== Gallus gallus Signal transducing adapter molecule 2 (STAM2) ==

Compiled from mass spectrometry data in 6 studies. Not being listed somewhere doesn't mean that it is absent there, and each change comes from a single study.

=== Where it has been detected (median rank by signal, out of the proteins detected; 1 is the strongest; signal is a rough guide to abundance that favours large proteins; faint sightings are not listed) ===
DT40 cells [rank 1200 of 6100 (1 study)]
liver [rank 1800 of 5300 (1 study)]
embryonic fibroblasts [rank 1400 of 2300 (1 study)]
brain [rank 2900 of 6300 (1 study)]
midbrain [rank 3800 of 5800 (1 study)]
chondrogenic micromass culture [rank 3900 of 5900 (1 study)]

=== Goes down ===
day 15 vs day 1 of chondrogenic culture — chondrogenic micromass cultures from chicken embryonic limb bud chondroprogenitor cells — quantified only in Day 1 (n=3)
day 6 vs day 1 of chondrogenic culture — chondrogenic micromass cultures from chicken embryonic limb bud chondroprogenitor cells — quantified only in Day 1 (n=3)